## PYM1 Mago-bind domain-containing protein, Gallus gallus

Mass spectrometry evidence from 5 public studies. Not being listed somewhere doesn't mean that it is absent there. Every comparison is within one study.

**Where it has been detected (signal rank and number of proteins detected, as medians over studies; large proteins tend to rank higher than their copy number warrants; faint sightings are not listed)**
- bursa of Fabricius (Gallus gallus with Reticuloendotheliosis virus) | rank 1300 of 5600 (1 study)
- midbrain | rank 1600 of 5800 (1 study)
- DT40 cells | rank 1900 of 6100 (1 study)
- chondrogenic micromass culture | rank 2200 of 5900 (1 study)

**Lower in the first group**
- chondrogenic micromass cultures from chicken embryonic limb bud chondroprogenitor cells | day 15 vs day 1 of chondrogenic culture | 2.1× (n=3)
- chondrogenic micromass cultures from chicken embryonic limb bud chondroprogenitor cells | day 6 vs day 1 of chondrogenic culture | 3.1× (n=3)

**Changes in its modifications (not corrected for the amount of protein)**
- S114 phosphorylation (A0A1L1RY74): chicken embryos (blastoderm) | 4 h incubation at 37.8 °C vs diapause | 1.3× lower (n=3)